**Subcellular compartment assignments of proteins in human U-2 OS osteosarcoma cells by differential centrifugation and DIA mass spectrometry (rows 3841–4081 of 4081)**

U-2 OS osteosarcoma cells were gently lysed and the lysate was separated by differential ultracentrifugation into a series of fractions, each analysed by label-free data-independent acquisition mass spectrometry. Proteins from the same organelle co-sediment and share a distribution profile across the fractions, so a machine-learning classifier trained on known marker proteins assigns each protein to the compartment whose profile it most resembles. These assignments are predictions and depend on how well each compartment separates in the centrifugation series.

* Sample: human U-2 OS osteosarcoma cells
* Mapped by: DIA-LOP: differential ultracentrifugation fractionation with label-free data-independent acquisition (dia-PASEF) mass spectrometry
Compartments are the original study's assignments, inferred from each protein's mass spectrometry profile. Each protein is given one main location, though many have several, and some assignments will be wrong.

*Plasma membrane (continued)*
EXOC8 [Q8IYI6]: UniProt gives cytoplasm and perinuclear region; FAM171A2 [A8MVW0]; FAM177A1 [Q8N128]; FAS [P25445]; FKBP8 [Q14318]: UniProt gives mitochondrion; FN1 [P02751]; FOLR1 [P15328]; FRMD8 [Q9BZ67]; FUT4 [P22083]: UniProt gives Golgi; FZD2 [Q14332]; GLIPR2 [Q9H4G4]: UniProt gives Golgi; GNA11 [P29992]; GNA13 [Q14344]; GNAI1 [P63096]; GNAI2 [P04899].
GNAI3 [P08754]; GNAO1 [P09471]; GNB1 [P62873]; GNB2 [P62879]; GNB4 [Q9HAV0]; GNG12 [Q9UBI6]; GOLGA7 [Q7Z5G4]: UniProt gives Golgi; GOLM1 [Q8NBJ4]: UniProt gives Golgi; GOSR2 [O14653]: UniProt gives Golgi and endoplasmic reticulum; GPRC5A [Q8NFJ5]; GPRIN1 [Q7Z2K8]; HAPLN1 [P10915]; HRAS [P01112]; HSDL2 [Q6YN16]: UniProt gives peroxisome and mitochondrion; IGSF3 [O75054].
ITGA3 [P26006]; ITPRID2 [P28290]: UniProt gives cytoplasm; JAK1 [P23458]: UniProt gives endomembrane system; JAM2 [P57087]; JAM3 [Q9BX67]; JPH4 [Q96JJ6]; JUP [P14923]; KIRREL1 [Q96J84]; KLK6 [Q92876]; KRAS [P01116]; KRIT1 [O00522]; LAMP1 [P11279]; LAT [O43561]; LAT2 [Q9GZY6]; LBR [Q14739]: UniProt gives nucleus and endoplasmic reticulum.
LDAH [Q9H6V9]: UniProt gives lipid droplet and endoplasmic reticulum; LEMD2 [Q8NC56]: UniProt gives nucleus and cytoplasm; LMAN2L [Q9H0V9]: UniProt gives endoplasmic reticulum and Golgi; LRRC4B [Q9NT99]; LRRC57 [Q8N9N7]; LRRC8A [Q8IWT6]; LRRC8E [Q6NSJ5]; LYN [P07948]; MCAM [P43121]; MEAK7 [Q6P9B6]; MFGE8 [Q08431]; MGST1 [P10620]: UniProt gives endoplasmic reticulum and mitochondrion; MOXD1 [Q6UVY6]: UniProt gives endoplasmic reticulum; MPP7 [Q5T2T1]; MPZL1 [O95297].
MSRB3 [Q8IXL7]: UniProt gives endoplasmic reticulum and mitochondrion; NCSTN [Q92542]; NECTIN2 [Q92692]; NECTIN3 [Q9NQS3]; NFASC [O94856]; NHERF2 [Q15599]; NOCT [Q9UK39]: UniProt gives cytoplasm and nucleus; NOTCH2 [Q04721]; NRAS [P01111]; NTM [Q9P121]; OCC1 [Q8TAD7]; OCLN [Q16625]; PALM [O75781]; PALM3 [A6NDB9]; PALS2 [Q9NZW5].
PCNX3 [Q9H6A9]; PKP4 [Q99569]; PLAUR [Q03405]; PLCD3 [Q8N3E9]; PLXNA1 [Q9UIW2]; PLXNA3 [P51805]; PLXNB2 [O15031]; PRICKLE3 [O43900]; PRKCD [Q05655]; PRNP [P04156]; PTGFRN [Q9P2B2]: UniProt gives endoplasmic reticulum and Golgi; PTK7 [Q13308]; PTPRF [P10586]; PTPRG [P23470]; PTPRJ [Q12913].
PTRH2 [Q9Y3E5]: UniProt gives mitochondrion; PVR [P15151]; RAB23 [Q9ULC3]; RAB27A [P51159]; RAB2A [P61019]: UniProt gives endoplasmic reticulum and melanosome; RAB33B [Q9H082]: UniProt gives Golgi and preautophagosomal structure membrane; RAB35 [Q15286]; RAB39B [Q96DA2]; RAB3A [P20336]; RAB3B [P20337]; RAB7A [P51149]: UniProt gives cytoplasmic vesicle and phagosome membrane; RAB8A [P61006]; RAB8B [Q92930]; RALA [P11233]; RALB [P11234].
RAP1A [P62834]; RAP1B [P61224]; RAP2B [P61225]: UniProt gives recycling endosome membrane; RAP2C [Q9Y3L5]: UniProt gives cytoplasm and recycling endosome membrane; RELL1 [Q8IUW5]; RHOBTB3 [O94955]: UniProt gives Golgi; RHOG [P84095]; ROBO1 [Q9Y6N7]; ROR2 [Q01974]; RP2 [O75695]; RRAS [P10301]; S1PR3 [Q99500]; SCARF2 [Q96GP6]; SCCPDH [Q8NBX0]; SCFD1 [Q8WVM8]: UniProt gives cytoplasm and endoplasmic reticulum.
SDK2 [Q58EX2]; SIDT2 [Q8NBJ9]; SIRPA [P78324]; SLC12A2 [P55011]; SLC16A1 [P53985]; SLC16A3 [O15427]; SLC1A5 [Q15758]; SLC26A2 [P50443]; SLC29A1 [Q99808]; SLC2A1 [P11166]; SLC2A3 [P11169]; SLC30A1 [Q9Y6M5]; SLC3A2 [P08195]; SLC44A1 [Q8WWI5]; SLC4A2 [P04920].
SLC4A7 [Q9Y6M7]; SLC5A6 [Q9Y289]; SLC9A1 [P19634]; SMPD4 [Q9NXE4]; SNAP23 [O00161]; SPPL3 [Q8TCT6]: UniProt gives endoplasmic reticulum and Golgi; SRC [P12931]; STOM [P27105]; STX2 [P32856]; STX3 [Q13277]; STX4 [Q12846]; STX5 [Q13190]: UniProt gives endoplasmic reticulum and Golgi; STXBP2 [Q15833]; STXBP3 [O00186]; STXBP6 [Q8NFX7]: UniProt gives cytoplasm and membrane.
SURF4 [O15260]: UniProt gives endoplasmic reticulum and Golgi; SVIP [Q8NHG7]; SYTL4 [Q96C24]; TMED1 [Q13445]; TMED7 [Q9Y3B3]: UniProt gives endoplasmic reticulum and Golgi; TMED9 [Q9BVK6]: UniProt gives endoplasmic reticulum and Golgi; TMEM237 [Q96Q45]; TRIM32 [Q13049]: UniProt gives cytoplasm and mitochondrion; ULBP2 [Q9BZM5]; VANGL1 [Q8TAA9]; VRK2 [Q86Y07]: UniProt gives cytoplasm and endoplasmic reticulum; YES1 [P07947]; ZDHHC5 [Q9C0B5].

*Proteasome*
AAR2 [Q9Y312]; ACLY [P53396]; ACTR10 [Q9NZ32]; AP3B1 [O00203]; ARHGEF1 [Q92888]; BIRC6 [Q9NR09]; C11orf68 [Q9H3H3]; CAD [P27708]; CAND1 [Q86VP6]; CDK1 [P06493]; CFAP20 [Q9Y6A4].
CLIP1 [P30622]; CUL4A [Q13619]; CUL9 [Q8IWT3]; DPH1 [Q9BZG8]; DRG2 [P55039]; EIF2B4 [Q9UI10]; EIF3A [Q14152]; EIF3B [P55884]; ELP1 [O95163]; ELP3 [Q9H9T3]; INF2 [Q27J81].
IVNS1ABP [Q9Y6Y0]; KIF3A [Q9Y496]; KIF3B [O15066]; LANCL2 [Q9NS86]; MAP1A [P78559]; NAA15 [Q9BXJ9]; OXSR1 [O95747]; PDCD4 [Q53EL6]; PI4KB [Q9UBF8]; PLEKHG2 [Q9H7P9]; POLD1 [P28340]: UniProt gives nucleus.
PRPSAP1 [Q14558]; PSMA1 [P25786]; PSMA2 [P25787]; PSMA3 [P25788]; PSMA5 [P28066]; PSMA6 [P60900]; PSMA7 [O14818]; PSMB1 [P20618]; PSMB2 [P49721]; PSMB4 [P28070]; PSMB5 [P28074].
PSMB7 [Q99436]; PSMB8 [P28062]; PSMC1 [P62191]; PSMC2 [P35998]; PSMC3 [P17980]; PSMC4 [P43686]; PSMC5 [P62195]; PSMC6 [P62333]; PSMD1 [Q99460]; PSMD11 [O00231]; PSMD12 [O00232].
PSMD13 [Q9UNM6]; PSMD14 [O00487]; PSMD2 [Q13200]; PSMD3 [O43242]; PSMD4 [P55036]; PSMD6 [Q15008]; PSMD7 [P51665]; PSMD8 [P48556]; PSME4 [Q14997]; PTK2 [Q05397]; RIN1 [Q13671].
SARS1 [P49591]; STAT1 [P42224]; TXNL1 [O43396]; UBE3A [Q05086]; UBLCP1 [Q8WVY7]: UniProt gives nucleus; UBR4 [Q5T4S7]; UCHL5 [Q9Y5K5]; USP14 [P54578]; USP7 [Q93009]; WDR6 [Q9NNW5]; ZNF622 [Q969S3].
ZZEF1 [O43149].